Title: Staphylococcus aureus SAOUHSC_00562 Phosphomethylpyrimidine kinase

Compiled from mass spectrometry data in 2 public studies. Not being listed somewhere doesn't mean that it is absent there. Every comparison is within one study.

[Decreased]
* ciprofloxacin-resistant Staphylococcus aureus (strain NCTC 8325 background); A549 cell infection environment vs TSB medium: 2.4× (n=3)

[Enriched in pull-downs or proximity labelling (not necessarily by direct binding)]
* activity-based probe pull-downs from Staphylococcus aureus cells; ABP2 probe (2 uM) vs DMSO: 2.3× (n=3)
* activity-based probe pull-downs from Staphylococcus aureus cells; ABP2 probe (5 uM) vs DMSO: 3.5× (n=3)
* activity-based probe pull-downs from Staphylococcus aureus cells; ABP3 probe (5 uM) vs DMSO: 2.3× (n=3)
* activity-based probe pull-downs from Staphylococcus aureus cells; ABP4 probe (2 uM) vs DMSO: 2.8× (n=3)
* activity-based probe pull-downs from Staphylococcus aureus cells; ABP4 probe (5 uM) vs DMSO: 4.1× (n=3)